Title: Staphylococcus aureus L-serine dehydratase (SAOUHSC_02839) [Q2FV95]

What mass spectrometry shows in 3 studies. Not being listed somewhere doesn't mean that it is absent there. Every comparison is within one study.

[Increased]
- ciprofloxacin-resistant vs ciprofloxacin-sensitive strain, both in TSB medium — ciprofloxacin-resistant Staphylococcus aureus (strain NCTC 8325 background) vs ciprofloxacin-sensitive Staphylococcus aureus (strain NCTC 8325 background) — 2× (n=3)
- monensin-resistant mutant 1 vs susceptible parent strain — Staphylococcus aureus USA300 JE2 strains grown in Mueller-Hinton broth — 2.1× (n=2)
- monensin-resistant mutant 2 vs susceptible parent strain — Staphylococcus aureus USA300 JE2 strains grown in Mueller-Hinton broth — 1.4× (n=2)
- monensin-resistant mutant 3 vs susceptible parent strain — Staphylococcus aureus USA300 JE2 strains grown in Mueller-Hinton broth — 2.6× (n=2)
- monensin-resistant mutant 4 vs susceptible parent strain — Staphylococcus aureus USA300 JE2 strains grown in Mueller-Hinton broth — 1.5× (n=2)

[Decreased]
- A549 cell infection environment vs TSB medium — ciprofloxacin-resistant Staphylococcus aureus (strain NCTC 8325 background) — 4.5× (n=3)
- 0.39 µM I16 vs DMSO, exponential phase — Staphylococcus aureus NCTC 8325 cultures in exponential growth phase — 2.1× (n=3)
- 3.13 µM I16 vs DMSO, exponential phase — Staphylococcus aureus NCTC 8325 cultures in exponential growth phase — 3.2× (n=3)